## Canis lupus A0A5F4C4W3 (Uncharacterized protein)

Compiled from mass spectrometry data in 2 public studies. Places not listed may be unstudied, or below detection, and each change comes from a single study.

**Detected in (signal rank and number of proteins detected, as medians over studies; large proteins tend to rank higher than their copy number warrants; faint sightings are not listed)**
* mammary tumor | rank 780 of 2000 (1 study)

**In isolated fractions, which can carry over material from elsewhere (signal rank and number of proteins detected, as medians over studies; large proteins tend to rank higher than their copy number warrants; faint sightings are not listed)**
* proximal colon, mucus | rank 20 of 3200 (1 study)
* duodenum, mucus | rank 21 of 3300 (1 study)
* ileum, mucus | rank 24 of 3100 (1 study)
* distal colon, mucus | rank 27 of 3600 (1 study)
* jejunum, mucus | rank 35 of 3500 (1 study)
* cecum, mucus | rank 40 of 2700 (1 study)